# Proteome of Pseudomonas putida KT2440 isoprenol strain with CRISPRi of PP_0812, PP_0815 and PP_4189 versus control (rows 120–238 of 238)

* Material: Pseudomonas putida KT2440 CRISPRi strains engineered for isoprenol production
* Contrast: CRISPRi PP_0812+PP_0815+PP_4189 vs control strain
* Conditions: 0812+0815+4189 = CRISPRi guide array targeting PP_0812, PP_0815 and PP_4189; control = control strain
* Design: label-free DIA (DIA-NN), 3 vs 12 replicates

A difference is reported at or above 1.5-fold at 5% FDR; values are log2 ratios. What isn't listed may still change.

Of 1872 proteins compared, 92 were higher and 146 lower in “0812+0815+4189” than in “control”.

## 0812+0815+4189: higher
gene_name	accession	name	log2_fold_change	same_direction_in
dapF	Q88CF3	Diaminopimelate epimerase	+1.0	3/3
cbcX	Q88R38	Choline / betaine / carnitine ABC transporter-substrate binding protein	+1.0	3/3
fumC	Q88M20	Fumarate hydratase class II	+0.9	3/3
PP_1842	Q88LT5	Glutamine amidotransferase, class I	+0.9	3/3
eutB	Q88QF1	Ethanolamine ammonia-lyase large subunit	+0.9	3/3
PP_4867	Q88DF8	Branched-chain amino acid ABC transporter, periplasmic amino acid-binding protein (BraC-like)	+0.9	3/3
amaB	Q88CC3	aldehyde dehydrogenase (NAD(+))	+0.9	3/3
artJ	Q88R52	L-arginine ABC transporter-periplasmic binding subunit	+0.9	3/3
PP_0998	Q88P55	DUF5064 domain-containing protein	+0.9	3/3
regA	Q88PG2	Photosynthetic apparatus regulatory protein RegA	+0.9	3/3
PP_1146	Q88NQ9	Lipoprotein	+0.8	3/3
psd	Q88DB9	Phosphatidylserine decarboxylase proenzyme	+0.8	3/3
ypfJ	Q88E11	Zinc metalloprotease	+0.8	3/3
grpE	Q88DU1	Protein GrpE	+0.8	3/3
PP_0766	Q88PT2	DUF1329 domain-containing protein	+0.8	3/3
PP_2326	Q88KG4	Universal stress protein	+0.8	3/3
fdoG	A0A140FVZ1	Formate dehydrogenase-O major subunit	+0.8	3/3
PP_0913	Q88PD7	Imelysin-like domain-containing protein	+0.8	3/3
pilH	Q88D37	Protein PilH	+0.8	3/3
PP_1372	Q88N44	AAA+ ATPase domain-containing protein	+0.7	3/3
yhdW	Q88NB5	Amino-acid ABC transporter-binding protein YhdW	+0.7	3/3
PP_5395	Q88BY9	N(4)-bis(aminopropyl)spermidine synthase C-terminal domain-containing protein	+0.7	3/3
PP_5147	Q88CN3	Hydrolase, haloacid dehalogenase-like family	+0.7	3/3
petA	Q88N95	Ubiquinol-cytochrome c reductase iron-sulfur subunit	+0.6	3/3
PP_1633	Q88ME0	Quorum-sensing-regulated virulence factor	+0.6	3/3
ppnP	Q88F51	Pyrimidine/purine nucleoside phosphorylase	+0.6	3/3
PP_4448	Q88EL4	Helicase HerA central domain-containing protein	+0.6	3/3
atpH	Q88BX1	ATP synthase subunit delta	+0.6	3/3
PP_3431	Q88HC9	D-lactate dehydratase	+0.6	3/3
petC	Q88N93	Ubiquinol--cytochrome c reductase, cytochrome c1	+0.6	3/3
metQ	Q88RL7	Methionine ABC transporter, periplasmic binding protein	+0.6	3/3
spuD	Q88CJ9	Spermidine/putrescine ABC transporter-periplasmic subunit	+0.6	3/3
PP_5426	A0A140FVX0	Uncharacterized protein	+0.6	3/3
paxB	Q88RG3	Toxin secretion ATP-binding protein	+0.6	3/3

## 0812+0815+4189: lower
gene	accession	name	log2_fold_change	same_direction_in
ybiT	Q88IR3	ATP-binding component of a transport system	-1.1	3/3
clpV	Q88IA4	Protein ClpV1	-1.1	3/3
glpK	Q88NX8	Glycerol kinase	-1.1	3/3
thiI	Q88CY4	tRNA sulfurtransferase	-1.1	3/3
kguE	Q88HH8	Epimerase	-1.0	3/3
PP_3691	Q88GN0	DNA helicase-related protein	-1.0	3/3
PP_1795	Q88LY1	Uncharacterized protein	-1.0	3/3
rlmE	Q88DV0	Ribosomal RNA large subunit methyltransferase E	-1.0	3/3
ptxS	Q88HH7	HTH-type transcriptional regulator PtxS	-1.0	3/3
thiC	Q88DA5	Phosphomethylpyrimidine synthase	-1.0	3/3
PP_0596	Q88Q98	Omega-amino acid--pyruvate aminotransferase	-1.0	3/3
gtsC	Q88P36	Mannose/glucose ABC transporter, permease protein	-0.9	3/3
algC	Q88C93	Phosphomannomutase/phosphoglucomutase	-0.9	3/3
speA	Q88QC7	Biosynthetic arginine decarboxylase	-0.9	3/3
rpmH	P0A161	Large ribosomal subunit protein bL34	-0.9	3/3
ycfJ	Q88PL3	Regulator of flagellation	-0.9	3/3
ilvI	Q88DY8	Acetolactate synthase	-0.9	3/3
yadG	Q88LN4	ABC transporter-ATP binding subunit	-0.9	3/3
rpsD	Q88QL2	Small ribosomal subunit protein uS4	-0.9	3/3
PP_3491	Q88H70	3-hydroxyisobutyryl-CoA hydrolase	-0.9	3/3
PP_1134	Q88NS1	FAD-dependent protein C-terminal domain-containing protein	-0.8	3/3
calB	Q88CR0	Aldehyde dehydrogenase	-0.8	3/3
rpsK	P59374	Small ribosomal subunit protein uS11	-0.8	3/3
parC	Q88DB5	DNA topoisomerase 4 subunit A	-0.8	3/3
PP_4562	Q88EA4	Uncharacterized protein	-0.8	3/3
PP_3415	Q88HE5	Transcriptional regulator, LacI family	-0.8	3/3
PP_1910	Q88LM0	Large ribosomal RNA subunit accumulation protein YceD	-0.8	3/3
gcvT	Q88CI7	Aminomethyltransferase	-0.8	3/3
ilvH	Q88DY9	Acetolactate synthase small subunit	-0.8	3/3
phoP	Q88NM1	Two component system DNA-binding transcriptional dual regulator	-0.8	3/3
rpsR	Q88DE9	Small ribosomal subunit protein bS18	-0.8	3/3
PP_2233	Q88KQ7	Hydrolase, isochorismatase family	-0.7	3/3
PP_1503	Q88MR6	DUF4398 domain-containing protein	-0.7	3/3
rplP	Q88QM8	Large ribosomal subunit protein uL16	-0.7	3/3
flhF	Q88EV9	Flagellar biosynthesis protein FlhF	-0.7	3/3
rhlE	Q88D48	ATP-dependent RNA helicase RhlE	-0.7	3/3
rbfA	Q88DV8	Ribosome-binding factor A	-0.7	3/3
nuoA	Q88FH7	NADH-quinone oxidoreductase subunit A	-0.7	3/3
spuC-II	Q88CJ8	Polyamine:pyruvate transaminase	-0.7	3/3
rpsP	Q88MV6	Small ribosomal subunit protein bS16	-0.7	3/3
ttgC	Q88N32	Probable efflux pump outer membrane protein TtgC	-0.7	3/3
rlmL	Q88L39	Ribosomal RNA large subunit methyltransferase K/L	-0.7	3/3
rimM	Q88MV5	Ribosome maturation factor RimM	-0.7	3/3
rpsN	Q88QM2	Small ribosomal subunit protein uS14	-0.7	3/3
prmC	Q88PW4	Release factor glutamine methyltransferase	-0.7	3/3
gyrB	Q88RW6	DNA gyrase subunit B	-0.7	3/3
PP_0768	Q88PT0	Response regulator/TPR domain protein	-0.7	3/3
ftsX	Q88CS1	Cell division protein FtsX	-0.7	3/3
rpsU	P0A165	Small ribosomal subunit protein bS21	-0.7	3/3
rpsI	Q88N96	Small ribosomal subunit protein uS9	-0.7	3/3
rpsS	Q88QN1	Small ribosomal subunit protein uS19	-0.7	3/3
PP_2257	Q88KN3	Aerotaxis receptor	-0.7	3/3
kguK	Q88HH9	2-ketogluconokinase	-0.7	3/3
PP_1502	Q88MR7	OmpA family protein	-0.7	3/3
PP_5658	A0A140FWK7	Uncharacterized protein	-0.7	3/3
rpsE	Q88QL8	Small ribosomal subunit protein uS5	-0.7	3/3
obg	Q88Q08	GTPase Obg	-0.7	3/3
rplS	Q88MV3	Large ribosomal subunit protein bL19	-0.7	3/3
rpmB	Q88C99	Large ribosomal subunit protein bL28	-0.7	3/3
rpsG	Q88QN9	Small ribosomal subunit protein uS7	-0.6	3/3
rpsH	Q88QM1	Small ribosomal subunit protein uS8	-0.6	3/3
ilvC	Q88DZ0	Ketol-acid reductoisomerase (NADP(+))	-0.6	3/3
mnmE	P0A175	tRNA modification GTPase MnmE	-0.6	3/3
PP_0129	Q88RK0	diguanylate cyclase	-0.6	2/2
rpmF	Q88LL9	Large ribosomal subunit protein bL32	-0.6	3/3
rpmD	Q88QL7	Large ribosomal subunit protein uL30	-0.6	3/3
rplT	Q88K24	Large ribosomal subunit protein bL20	-0.6	3/3
rpsL	Q88QP0	Small ribosomal subunit protein uS12	-0.6	3/3
rpsM	Q88QL3	Small ribosomal subunit protein uS13	-0.6	3/3
rplX	Q88QM4	Large ribosomal subunit protein uL24	-0.6	3/3
rplC	Q88QN5	Large ribosomal subunit protein uL3	-0.6	3/3
rplO	Q88QL6	Large ribosomal subunit protein uL15	-0.6	3/3
rpsJ	Q88QN6	Small ribosomal subunit protein uS10	-0.6	3/3
rpsQ	Q88QM6	Small ribosomal subunit protein uS17	-0.6	3/3
PP_4776	Q88DP7	AsnC family transcriptional regulator	-0.6	3/3
ahpC	Q88K52	Alkyl hydroperoxide reductase C	-0.6	3/3
lon-II	Q88KI8	Lon protease	-0.6	3/3
acnA-II	Q88KF4	aconitate hydratase	-0.6	3/3
pabA	Q88QR8	Aminodeoxychorismate synthase / para-aminobenzoate synthase multi-enzyme complex	-0.6	3/3
rplR	Q88QL9	Large ribosomal subunit protein uL18	-0.6	3/3
nrdA	Q88NM8	Ribonucleoside-diphosphate reductase	-0.6	3/3
iscS	Q88PK8	Cysteine desulfurase IscS	-0.6	3/3
rplF	Q88QM0	Large ribosomal subunit protein uL6	-0.6	3/3
rplE	Q88QM3	Large ribosomal subunit protein uL5	-0.6	3/3
spuB	Q88CJ7	Glutamylpolyamine synthetase	-0.6	3/3